Armc8 – Armadillo repeat-containing protein 8, Mus musculus

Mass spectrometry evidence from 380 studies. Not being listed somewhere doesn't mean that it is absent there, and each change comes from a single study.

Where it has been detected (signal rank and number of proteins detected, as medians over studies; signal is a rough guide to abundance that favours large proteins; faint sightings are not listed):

* NSC-34 cells: #910 of 6300 (1 study)
* B16-F10 cells: #1300 of 7400 (1 study)
* mini-oocytes: #1300 of 6000 (1 study)
* round spermatids: #1400 of 6100 (2 studies, 940 to 1900)
* N9 microglia: #1400 of 6300 (1 study)
* embryo head: #1600 of 7400 (1 study)
* cortical astrocytes: #1600 of 6500 (1 study)
* MH22a cells: #1600 of 6300 (1 study)
* lymph node T cells: #1700 of 7000 (1 study)
* neocortex: #1400 of 5100 (1 study)
* prefrontal cortex: #1700 of 5600 (4 studies, 1400 to 2300)
* pluripotent stem cells: #2000 of 7000 (1 study)
* spermatocytes: #2000 of 7000 (1 study)
* hippocampal neurons: #2000 of 7300 (2 studies, 1700 to 2400)
* B cells: #1900 of 6000 (3 studies, 1800 to 2500)
* forebrain excitatory neurons: #1600 of 4700 (1 study)
* oocytes: #1500 of 3600 (4 studies, 1200 to 1800)
* spermatogonia: #1900 of 5900 (2 studies, 1700 to 2000)
* testis: #1900 of 5900 (7 studies, 1300 to 3600)
* glomeruli: #2400 of 9700 (1 study)
* embryo: #1800 of 5400 (2 studies, 1600 to 2100)
* Th2 cells: #2200 of 7200 (2 studies, 2000 to 2400)
* T-cell blasts: #1700 of 4100 (1 study)
* activated B cells: #2300 of 7800 (2 studies)
* B16 cells: #2000 of 5600 (1 study)
* activated CD4+ T cells: #1800 of 4600 (2 studies, 1700 to 1800)
* naive CD4+ T cells: #1700 of 4200 (2 studies, 1500 to 1900)
* full-grown oocytes: #1600 of 3800 (2 studies, 1400 to 1900)
* CD8+ T cells: #2200 of 6800 (9 studies, middle half 1800 to 3000)
* cardiac outflow tract: #2200 of 6200 (1 study)
* KPK cells: #1700 of 3700 (1 study)
* MII oocytes: #2000 of 5200 (2 studies, 1600 to 2400)
* reticulocytes: #1400 of 2500 (1 study)
* late 2-cell embryo: #2000 of 5200 (2 studies, 1500 to 2500)
* late 1-cell embryo: #2100 of 5200 (2 studies, 1500 to 2600)
* AML cells: #2100 of 5600 (1 study)
* podocytes: #2500 of 7400 (1 study)
* midbrain: #2100 of 5100 (1 study)
* soleus muscle: #2000 of 4900 (2 studies, 1100 to 3000)
* spleen B cells: #2200 of 5900 (2 studies, 2100 to 2300)
* nucleus accumbens: #2100 of 5400 (1 study)
* gonadal white adipocytes: #2600 of 7600 (1 study)
* MutuDC cells: #2400 of 6400 (1 study)
* bone marrow-derived macrophages: #2300 of 6100 (9 studies, middle half 2100 to 2400)
* frontal cortex: #2200 of 5400 (2 studies, 1900 to 2400)
* liver sinusoidal endothelial cells: #2400 of 6500 (1 study)
* embryonic stem cells: #2100 of 5000 (23 studies, middle half 1900 to 2400)
* spleen T cells: #1700 of 3300 (1 study)
* KP-1 cells: #1800 of 3600 (1 study)
* cerebral cortex: #2500 of 6500 (10 studies, middle half 1900 to 2800)
* neural retina: #2400 of 6200 (2 studies, 2100 to 2800)
* colon epithelial cells: #2600 of 6800 (3 studies, 2500 to 2800)
* lung adenocarcinoma cells: #2300 of 5500 (1 study)
* cortical neurons: #2300 of 5400 (7 studies, 1500 to 3100)
* anterior presomitic mesoderm: #2700 of 7500 (1 study)
* NIH-3T3 cells: #2500 of 6200 (4 studies, 420 to 3600)
* posterior presomitic mesoderm: #2700 of 7400 (1 study)
* primary neurons: #3100 of 9200 (1 study)
* lung neutrophils: #2100 of 4200 (1 study)
* hypothalamus: #2700 of 7100 (3 studies, 2200 to 3600)
* ML-1 cells: #2700 of 7000 (1 study)
* preosteoclasts: #2400 of 5600 (1 study)
* hippocampus: #2300 of 5000 (27 studies, middle half 2100 to 2500)
* Th17 cells: #2500 of 6000 (1 study)
* spinal cord macrophages: #3000 of 8400 (1 study)
* somites: #2800 of 7500 (1 study)
* head: #2500 of 5800 (1 study)
* Hepa 1-6 cells: #2900 of 7800 (1 study)
* striatum: #2500 of 5700 (7 studies, 1800 to 3100)
* bEnd.3 cells: #2400 of 5300 (2 studies, 1700 to 3100)
* Ba/F3 cells: #2400 of 5300 (2 studies, 2300 to 2600)
* macrophages: #2500 of 5500 (2 studies, 2400 to 2600)
* mIMCD3 cells: #2500 of 5400 (1 study)
* thalamus: #3200 of 8800 (1 study)
* cortex: #2500 of 5400 (2 studies, 2300 to 2600)
* natural killer cells: #2300 of 4600 (2 studies, 1800 to 2800)
* C2C12 myotubes: #2500 of 5400 (2 studies, 2400 to 2600)
* blood progenitor cells: #3100 of 8300 (1 study)
* spinal cord neural stem cells: #2500 of 5400 (1 study)
* CD4+ T cells: #2900 of 7100 (7 studies, 1600 to 3700)
* T cells: #2900 of 6800 (2 studies, 2800 to 2900)
* primary myoblasts: #2700 of 6000 (1 study)
* heart left ventricle: #2500 of 5100 (1 study)
* hepatoma cells: #3300 of 8600 (1 study)
* spleen: #3100 of 7800 (8 studies, middle half 2900 to 3500)
* IMG microglial cells: #3100 of 7700 (2 studies, 3000 to 3300)
* cancer-associated fibroblasts: #2600 of 5500 (1 study)
* brain: #2700 of 5900 (31 studies, middle half 2400 to 3100)
* corpus callosum: #2600 of 5100 (2 studies, 2100 to 3000)
* cytotoxic T cells: #2900 of 6600 (5 studies, 2500 to 3200)
* MIN6 cells: #3300 of 8300 (1 study)
* CGR8 cells: #2800 of 6000 (1 study)
* gastruloids: #2600 of 5000 (1 study)
* cortical neurons (Mus musculus with West Nile virus): #2500 of 4800 (1 study)
* thoracic aorta: #3200 of 7900 (1 study)
* mast cells: #3000 of 6600 (1 study)
* adipose tissue: #2900 of 6500 (1 study)
* thymus: #3200 of 7800 (3 studies, 2100 to 3800)
* cultured hippocampal neurons: #2400 of 4400 (1 study)
* bone marrow: #3200 of 7600 (2 studies, 2900 to 3500)
* cultured microglia: #3100 of 7000 (1 study)
* peritoneal exudate cells: #2600 of 4700 (1 study)
* naive CD8+ T cells: #2600 of 4700 (2 studies)
* cortical cultures (Mus musculus with Human alphaherpesvirus 1): #2400 of 4100 (1 study)
* bone marrow neutrophils: #2400 of 4000 (3 studies, 1900 to 2400)
* blastocyst: #2700 of 5100 (2 studies, 2400 to 2900)
* retina: #3000 of 6100 (5 studies, 2300 to 3700)
* C2C12 cells: #3000 of 6100 (2 studies, 2800 to 3100)
* jejunum: #3300 of 7600 (2 studies, 3200 to 3400)
* quadriceps muscle: #2100 of 3100 (1 study)
* peritoneal macrophages: #3200 of 6800 (1 study)
* epididymal white adipose tissue: #3200 of 6700 (2 studies, 2500 to 3800)
* nucleus pulposus: #2500 of 4300 (1 study)
* bone marrow pro/pre-B cells: #2500 of 4200 (1 study)
* neuroblastoma tumor: #3500 of 8200 (2 studies, 3100 to 4000)
* colon: #3500 of 8200 (4 studies, 2800 to 3900)
* lung: #3200 of 6600 (11 studies, middle half 2800 to 3500)
* fibroblasts: #3100 of 6400 (2 studies, 2700 to 3600)
* peritoneal mast cells: #2700 of 4700 (1 study)
* cortico-hippocampal neurons: #2500 of 4000 (1 study)
* γδT17 cells: #3100 of 6100 (1 study)
* embryonic fibroblasts: #3300 of 6700 (15 studies, middle half 3000 to 3700)
* cardiomyocytes: #3000 of 5800 (2 studies, 2500 to 3600)
* dorsal root ganglion: #3600 of 7900 (3 studies, 2300 to 3900)
* skeletal muscle: #3200 of 6500 (3 studies, 2400 to 3700)
* Hoxb8-derived macrophages: #2900 of 5100 (2 studies, 2800 to 3000)
* activated splenocytes: #2900 of 5000 (1 study)
* brain endothelial cells: #3400 of 7200 (1 study)
* forebrain: #3500 of 7600 (1 study)
* visceral adipose tissue: #3800 of 8700 (1 study)
* subcutaneous adipose tissue: #3800 of 8700 (1 study)
* diaphragm: #3200 of 6100 (1 study)
* microglia: #3300 of 6700 (6 studies, 2700 to 5100)
* cerebellum: #3300 of 6600 (5 studies, 2500 to 3600)
* LM3 cells: #3100 of 5800 (1 study)
* small intestine epithelium: #2900 of 4900 (1 study)
* splenic red pulp macrophages: #3400 of 6400 (1 study)
* BMA3.1A7 cells: #3100 of 5500 (1 study)
* Paneth cells (Mus musculus with Salmonella enterica): #2800 of 4600 (1 study)
* immortalized bone marrow-derived macrophages: #3000 of 5100 (3 studies, 2000 to 4000)
* pancreatic islets: #3600 of 7200 (4 studies, 2200 to 4200)
* LLC cells: #3100 of 5500 (1 study)
* BV-2 cells: #3800 of 8100 (1 study)
* marginal zone B cells: #3000 of 4900 (1 study)
* splenic marginal zone B cells: #3000 of 4900 (1 study)
* Paneth cells: #2900 of 4600 (1 study)
* lung tumor: #3200 of 5500 (1 study)
* small intestine: #3300 of 6000 (2 studies, 3300 to 3400)
* distal colon: #3300 of 6000 (1 study)
* hematopoietic progenitor cells: #3500 of 6600 (1 study)
* spinal cord stem cell cultures: #3000 of 4900 (1 study)
* muscle stem cells: #3300 of 5900 (2 studies, 2900 to 3700)
* brown adipose tissue: #3500 of 6600 (2 studies, 2700 to 4400)
* cortical cultures: #2900 of 4200 (1 study)
* glomerulus: #3200 of 5100 (2 studies, 2900 to 3400)
* proximal colon: #3400 of 5900 (1 study)
* Pfa1 cells: #2800 of 4100 (1 study)
* heart: #3400 of 6000 (5 studies, 2000 to 4000)
* ileum: #3500 of 6100 (1 study)
* intestine: #4000 of 8000 (1 study)
* preCFU-E bone marrow progenitors: #3000 of 4400 (1 study)
* pancreatic cancer organoids: #3200 of 5100 (1 study)
* paw skin: #3800 of 6900 (2 studies, 3500 to 4000)
* immortalized macrophages: #3200 of 4900 (1 study)
* iKras PDAC cells: #3300 of 5100 (1 study)
* dentate gyrus: #3100 of 4700 (1 study)
* bone marrow inflammatory monocytes: #3700 of 6700 (1 study)
* pancreatic cancer cells: #3900 of 7100 (1 study)
* J774A.1 cells: #3600 of 5900 (1 study)
* calvarial osteoblasts: #3200 of 4800 (1 study)
* sciatic nerve: #3800 of 6700 (4 studies, 1700 to 4200)
* kidney: #3800 of 6800 (7 studies, 2000 to 4800)
* RAW264.7 cells: #3400 of 5300 (3 studies, 3200 to 4000)
* kidney glomerulus: #4400 of 8800 (1 study)
* pancreatic epithelial cells: #3400 of 5400 (1 study)
* ovary: #3900 of 6900 (2 studies, 3600 to 4200)
* stomach: #4100 of 7700 (3 studies, 3500 to 4200)
* lung fibroblasts: #4000 of 7100 (1 study)
* liver: #4100 of 7200 (18 studies, middle half 3600 to 4600)
* pancreas: #4300 of 7400 (2 studies, 4100 to 4500)
* hepatocytes: #4200 of 7100 (2 studies, 3800 to 4500)
* small cell lung cancer cells: #3800 of 5700 (1 study)
* astrocytes: #4200 of 6800 (2 studies, 4100 to 4200)
* E0771 cells: #3900 of 6000 (1 study)
* tenocytes: #4100 of 6200 (1 study)
* colon epithelium (Mus musculus with Citrobacter rodentium): #4100 of 6300 (1 study)
* large intestine: #4400 of 7300 (1 study)
* kidney tubules: #4300 of 6600 (1 study)
* gonadal adipose tissue: #4400 of 6400 (1 study)
* intestinal epithelial cells: #5000 of 7300 (1 study)

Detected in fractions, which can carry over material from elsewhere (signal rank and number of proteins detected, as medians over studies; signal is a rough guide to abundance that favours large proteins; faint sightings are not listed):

* brain endothelial cells, extracellular vesicles: #24 of 4900 (1 study)
* neocortex, 80S ribosomes: #410 of 2200 (1 study)
* T-cell blasts, exosomes: #590 of 3100 (1 study)
* C2C12 cells, nucleus: #990 of 5800 (1 study)
* T-cell blasts, T-cell immunological synaptosomes: #750 of 3300 (1 study)
* cerebral cortex, synaptoneurosomes: #1800 of 8600 (1 study)
* hippocampus, cytosol: #1900 of 7800 (1 study)
* cerebral cortex, cytosol: #2100 of 8200 (1 study)

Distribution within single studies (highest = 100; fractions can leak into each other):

* microglia 100, cultured microglia 73, BV-2 cells 44
* fractions of neural stem cells: cytosol 100, whole 65, nucleus 36
* fractions of 4T1 cells: small extracellular vesicles 100, 2800 g pellet 56, large extracellular vesicles 50, blebbisomes 33, down to motile vesicles 5

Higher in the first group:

* primary B cells from mouse lymph nodes, activated in culture | LPS + IL-4 stimulation vs naive | 1.7x (n=3)
* cytoplasmic fraction of livers from 3-month-old C57BL/6 mice | hepatocyte-specific Atg7 knockout vs control | 3.5x
* oocytes isolated from mouse ovaries | postnatal day 5 vs day 2 | 1.8x (n=6)

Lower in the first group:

* immortalized bone-marrow-derived macrophages from mice | Pam3CSK4 (100 ng/mL, 6 h) vs untreated | 2x (n=3)
* oocytes isolated from mouse ovaries | postnatal day 15 vs day 10 | 2x (n=6)

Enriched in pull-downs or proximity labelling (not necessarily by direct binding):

* streptavidin pull-downs of biotin-tetrazine clicked proteins from mouse DC2.4 dendritic cells | 10 µM sterculic acid vs vehicle, no LPS | 2.9x (n=3)
* streptavidin pull-downs of biotin-tetrazine clicked proteins from mouse DC2.4 dendritic cells | 10 µM sterculic acid vs vehicle, both after 100 ng/mL LPS for 24 h | 2.8x (n=3)

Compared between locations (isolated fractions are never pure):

* extracellular vesicles from mouse 4T1 breast cancer cells | MoVes vs small EVs | 18x lower (n=3)
* extracellular vesicles from mouse 4T1 breast cancer cells | MoVes vs large EVs | 11x lower (n=3)
* Mus musculus | cerebellum vs frontal cortex | 1.5x lower (n=8)
* Mus musculus | liver vs brain | 1.5x lower (n=2)
* mouse neural stem cells | nucleus vs whole cell input | 1.8x lower (n=4)
* mouse neural stem cells | nucleus vs cytosol | 2.8x lower (n=4)
* Mus musculus | pDC vs cDC1 | 1.7x lower (n=4)
* Mus musculus T-cell blasts | TIS vs parental cell lysate | 2.9x higher (n=3)
* Mus musculus T-cell blasts | exosomes vs parental cell lysate | 12x higher (n=3)
* Mus musculus T-cell blasts | TIS vs parental cell lysate | 14x higher (n=3)
* Mus musculus T-cell blasts | exosomes vs parental cell lysate | 2.2x higher (n=3)